## Mus musculus Tet2, Methylcytosine dioxygenase TET2 [Q4JK59]

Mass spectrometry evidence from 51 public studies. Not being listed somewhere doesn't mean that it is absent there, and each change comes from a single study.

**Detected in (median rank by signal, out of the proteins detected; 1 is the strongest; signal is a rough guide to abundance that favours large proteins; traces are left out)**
• late 1-cell embryo — rank 1500 of 5200 (2 studies, 450 to 2600)
• CGR8 cells — rank 1700 of 6000 (1 study)
• MII oocytes — rank 1700 of 5200 (2 studies, 370 to 3000)
• pericytes — rank 1700 of 5000 (1 study)
• blastocyst — rank 2200 of 5100 (2 studies, 1400 to 3000)
• embryonic stem cells — rank 2300 of 5300 (17 studies, middle half 1900 to 2800)
• pluripotent stem cells — rank 3200 of 7000 (1 study)
• Th17 cells — rank 3600 of 6000 (1 study)
• striatum — rank 4400 of 7800 (1 study)
• blood progenitor cells — rank 4600 of 8300 (1 study)
• bone marrow inflammatory monocytes — rank 4200 of 6700 (1 study)
• CD8+ T cells — rank 4900 of 7900 (1 study)

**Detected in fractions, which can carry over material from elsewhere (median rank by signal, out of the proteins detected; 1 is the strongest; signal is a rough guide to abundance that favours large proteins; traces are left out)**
• embryonic stem cells, chromatin — rank 480 of 3500 (3 studies, 370 to 790)
• embryonic stem cells, nuclear extract — rank 670 of 3800 (1 study)
• pluripotent stem cells, chromatin — rank 1300 of 5600 (1 study)

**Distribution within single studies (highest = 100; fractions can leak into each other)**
• late 1-cell embryo 100, blastocyst 67, MII oocytes 51, late 2-cell embryo 30, down to 8-cell embryo 8

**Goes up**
• TLR9 ligand added vs none, in wild-type B cells stimulated with anti-IgM and anti-CD40 — splenic CD23+ B cells from mice, purified and stimulated in vitro — 1.4x (n=4)
• anti-CD40 + IL-4 (40 h) vs naive — B cells purified from lymph nodes of adult C57BL/6 mice — quantified only in CD40 + IL-4 (n=3)
• anti-IgM (40 h) vs naive — B cells purified from lymph nodes of adult C57BL/6 mice — quantified only in IgM (n=3)
• anti-IgM + anti-CD40 (40 h) vs naive — B cells purified from lymph nodes of adult C57BL/6 mice — quantified only in IgM + CD40 (n=3)
• anti-IgM + anti-CD40 + IL-4 (40 h) vs naive — B cells purified from lymph nodes of adult C57BL/6 mice — quantified only in IgM + CD40 + IL-4 (n=3)
• anti-IgM + IL-4 (40 h) vs naive — B cells purified from lymph nodes of adult C57BL/6 mice — quantified only in IgM + IL-4 (n=3)
• blastocyst vs full-grown oocyte — blastocysts from C57BL/6J female x PWK/PhJ male mice, cultured in vitro from 8-cell embryos vs full-grown oocytes of C57BL/6J female mice — quantified only in Blastocyst (n=2)
• CD3/CD28 activation for 24 h vs non-stimulated, empty vector — primary CD4+ T cells from mice transduced with an empty vector — 1.9x (n=4)
• CD3/CD28 activation for 48 h vs non-stimulated, empty vector — primary CD4+ T cells from mice transduced with an empty vector — 1.7x (n=4)
• wild-type C. rodentium-attached cells (6 dpi) vs uninfected — EpCAM+ colonic epithelial cells sorted from distal colon of C57BL/6 mice — 2.4x (n=3)
• CRM12 C. rodentium-attached cells (6 dpi) vs uninfected — EpCAM+ colonic epithelial cells sorted from distal colon of C57BL/6 mice — 2.4x (n=3)
• 2i + LIF medium vs serum + LIF medium — chromatin purified by SPACE from 46C mouse embryonic stem cells — 1.7x (n=2)
• 2i + LIF medium vs serum + LIF medium — 46C mouse embryonic stem cells — 1.5x (n=2)
• LPS (24 h) vs untreated, in wild type cells — immortalized adult-derived mouse microglial (IMG) cells — 2.1x (n=3)
• LPS (24 h) vs untreated, in Kdm5b knockout cells — immortalized adult-derived mouse microglial (IMG) cells — 2.1x (n=3)
• late 1-cell embryo vs MII oocyte — mouse oocytes and preimplantation embryos — 2x (n=3)
• CpG vs mock — MutuDC dendritic cell line from mouse — 45x (n=3)

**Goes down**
• Myc knockout vs control — splenic follicular B cells from mice, sorted and activated in culture with anti-IgM and IL-4 for 24 h — 2.1x (n=3)
• rapamycin vs no rapamycin, both with anti-IgM + anti-CD40 + IL-4 — primary B cells from mouse lymph nodes, activated in culture — quantified only in IgM+CD40+IL-4 (n=3)
• Compound 27 Elovl1 inhibitor (5 days) vs vehicle — cytoplasmic fraction of bone marrow cells from INR leukemic mice co-cultured with bone marrow endothelial cells — 1.8x (n=3)
• Compound 27 Elovl1 inhibitor (7 days) vs vehicle — membrane fraction of bone marrow cells from INR leukemic mice co-cultured with bone marrow endothelial cells — 2.3x (n=3)
• Usp30 knockout vs wild type, IL-2 maintained — in vitro activated cytotoxic T lymphocytes from mouse, maintained in IL-2 — 3x (n=4)
• Usp30 knockout vs wild type, both restimulated with anti-CD3 for 4.5 h — in vitro activated cytotoxic T lymphocytes from mouse, maintained in IL-2 — 2.2x (n=4)
• Usp30 knockout vs wild type, both restimulated with anti-CD3 for 4.5 h plus cycloheximide — in vitro activated cytotoxic T lymphocytes from mouse, maintained in IL-2 — 2.2x (n=4)
• cycloheximide vs none, during 4.5 h anti-CD3 restimulation, wild type — in vitro activated cytotoxic T lymphocytes from mouse, maintained in IL-2 — 1.9x (n=4)
• CYLD-deficient vs wild-type, day 3 of reprogramming — mouse embryonic fibroblasts and early iPSC colonies during reprogramming with Yamanaka factors — 1.6x (n=3)
• CYLD-deficient vs wild-type, day 4 of reprogramming — mouse embryonic fibroblasts and early iPSC colonies during reprogramming with Yamanaka factors — 1.9x (n=3)
• 24 h of epiblast-like cell induction vs untreated — mouse embryonic stem cells (E14TG2a) differentiated towards epiblast-like cells — 1.6x (n=4)
• 48 h of epiblast-like cell induction vs untreated — mouse embryonic stem cells (E14TG2a) differentiated towards epiblast-like cells — 8.9x (n=4)
• 72 h of epiblast-like cell induction vs untreated — mouse embryonic stem cells (E14TG2a) differentiated towards epiblast-like cells — 9.9x (n=4)
• epiblast-like stem cells (72 h) vs 2iL ground state — mouse E14Tg2a embryonic stem cells — 3x (n=3)
• 2iL to serum/LIF for 3 days vs 2iL — mouse E14Tg2a embryonic stem cells — 2x (n=3)
• 2iL to serum/LIF for 7 days vs 2iL — mouse E14Tg2a embryonic stem cells — 1.7x (n=3)
• CHIR99021 only (PD0325901 withdrawn) for 1 day vs 2iL — mouse E14Tg2a embryonic stem cells — 1.8x (n=3); this study has 2 more such comparisons
• epiblast-like cells (48 h differentiation) vs naive embryonic stem cells, both wild type — epiblast-like cells differentiated for 48 h from mouse J1 embryonic stem cells vs naive mouse J1 embryonic stem cells cultured in 2i/LIF — 5.5x (n=3)
• 48 h vs 0 h — mouse embryonic stem cell-derived gastruloids — quantified only in 0 h (n=3)
• 72 h vs 0 h — mouse embryonic stem cell-derived gastruloids — quantified only in 0 h (n=3)
• 96 h vs 0 h — mouse embryonic stem cell-derived gastruloids — quantified only in 0 h (n=3)
• 120 h vs 0 h — mouse embryonic stem cell-derived gastruloids — quantified only in 0 h (n=3)
• late 2-cell embryo vs late 1-cell embryo — mouse oocytes and preimplantation embryos — 3.4x (n=3)
• Psmb7 knockout vs ROSA control knockout, both stimulated with LPS — RAW264.7-Dox-Cas9 mouse macrophage cells with Cas9 induced by doxycycline — 1.8x (n=3)

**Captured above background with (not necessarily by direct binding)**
• Klf2 pull-down vs control pull-down — nuclear extracts of mouse embryonic stem cells incubated with beads — 2.1x (n=2, technical repeats)
• BirA*-LSD1 pull-down vs BirA*-NLS, retinoic acid for 66 h — streptavidin pull-downs from mouse embryonic stem cells stably expressing BirA* fusion proteins — 3.7x (n=4)
• anti-ARID1A pull-down vs rabbit IgG control — anti-ARID1A pull-downs from mouse embryonic stem cells vs anti-rabbit IgG pull-downs from mouse embryonic stem cells — 2.3x (n=3)
• TET1 pull-down from wild-type cells vs Tet1 knockout cells — anti-TET1 ChIP-MS pull-downs from mouse embryonic stem cells grown in serum plus LIF — quantified only in wild type (n=3)
• full-length ZFP57-TurboID pull-down vs TurboID alone — streptavidin pull-downs of biotinylated proteins from nuclei of mouse embryonic stem cells — 4x (n=4)
• SPIC-GFP pull-down vs wild-type control pull-down, 2i inhibitors and LIF for 3 days — anti-GFP pull-downs from nuclear extracts of mouse E14 embryonic stem cells — 2.5x (n=3)
• KLF5 antibody pull-down vs IgG control — anti-KLF5 and control IgG immunoprecipitations from mouse E14 embryonic stem cells — quantified only in ESC KLF5 (n=3)

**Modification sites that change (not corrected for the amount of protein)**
• S15 phosphorylation (Q4JK59): ruxolitinib and EPO vs EPO alone, wild-type JAK2 — mouse Ba/F3 pro-B cells expressing JAK2 — 1.7x higher (n=4)
• S23 phosphorylation (Q4JK59): ruxolitinib and EPO vs EPO alone, wild-type JAK2 — mouse Ba/F3 pro-B cells expressing JAK2 — 1.7x higher (n=4)
• S23 phosphorylation (Q4JK59): Ybx1 shRNA knockdown vs non-targeting shRNA — mouse Ba/F3 pro-B cells expressing JAK2 V617F — 1.6x higher (n=4)
• S376 phosphorylation (Q4JK59): 4OHT induction of cRAF-ErT2 (2 h) vs non-induced, both with DMSO — Erk1-knockout, Erk2-null mouse embryonic stem cells expressing analogue-sensitive Erk2 Q103A and inducible cRAF-ErT2 — 1.7x higher (n=3)
• S464 phosphorylation (Q4JK59): 72 h of epiblast-like cell induction vs untreated — mouse embryonic stem cells (E14TG2a) differentiated towards epiblast-like cells — quantified only in 0 min (n=4)
• S466 phosphorylation (Q4JK59): 72 h of epiblast-like cell induction vs untreated — mouse embryonic stem cells (E14TG2a) differentiated towards epiblast-like cells — quantified only in 0 min (n=4)
• S97 phosphorylation (Q4JK59): 72 h of epiblast-like cell induction vs untreated — mouse embryonic stem cells (E14TG2a) differentiated towards epiblast-like cells — quantified only in 0 min (n=4)
• T378 phosphorylation (Q4JK59): 4OHT induction of cRAF-ErT2 (2 h) vs non-induced, both with DMSO — Erk1-knockout, Erk2-null mouse embryonic stem cells expressing analogue-sensitive Erk2 Q103A and inducible cRAF-ErT2 — 1.4x higher (n=3)